HEXA Beta-hexosaminidase, Macaca mulatta [F7GQ07]

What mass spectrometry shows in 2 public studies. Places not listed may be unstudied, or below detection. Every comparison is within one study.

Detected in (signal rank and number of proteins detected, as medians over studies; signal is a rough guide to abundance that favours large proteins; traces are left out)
* thyroid gland	no. 460 of 5000 (1 study)
* spleen	no. 870 of 6400 (1 study)
* cecum	no. 1300 of 6500 (1 study)
* lung	no. 1400 of 6200 (1 study)
* pituitary gland	no. 1500 of 7200 (1 study)
* thymus	no. 1700 of 6800 (1 study)
* adrenal gland	no. 1800 of 7100 (1 study)
* skin of back	no. 1900 of 5300 (1 study)
* uterus	no. 1800 of 4800 (1 study)
* duodenum	no. 2000 of 5900 (1 study)
* pancreas	no. 2100 of 5300 (1 study)
* stomach	no. 2400 of 6600 (1 study)
* aortic arch	no. 2200 of 4800 (1 study)
* kidney	no. 2400 of 5900 (1 study)
* ileocecum	no. 2400 of 5300 (1 study)
* carotid artery	no. 2300 of 4500 (1 study)
* fallopian tube	no. 3100 of 6400 (1 study)
* ovary	no. 2600 of 4400 (1 study)
* femoral artery	no. 2300 of 3500 (1 study)
* liver	no. 3100 of 4900 (1 study)

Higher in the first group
* gestation day 135 vs day 85 — albumin-depleted amniotic fluid from pregnant rhesus macaques — 1.4× (n=7)